# Sus scrofa glutaminyl-peptide cyclotransferase (QPCTL) [A0A286ZMY2]

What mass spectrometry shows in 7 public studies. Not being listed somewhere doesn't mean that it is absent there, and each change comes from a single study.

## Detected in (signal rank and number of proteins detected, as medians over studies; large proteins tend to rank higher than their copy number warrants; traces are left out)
pancreas | no. 3000 of 6500 (2 studies, 1700 to 4200)
liver | no. 3200 of 5600 (1 study)
pancreatic ductal organoids | no. 4200 of 8300 (1 study)
pituitary gland | no. 3900 of 6400 (1 study)
anterior pituitary cells | no. 4100 of 6400 (1 study)

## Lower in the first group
backfat of Ningxiang barrow pigs | 240 days vs 60 days of age | 1.3x (n=3)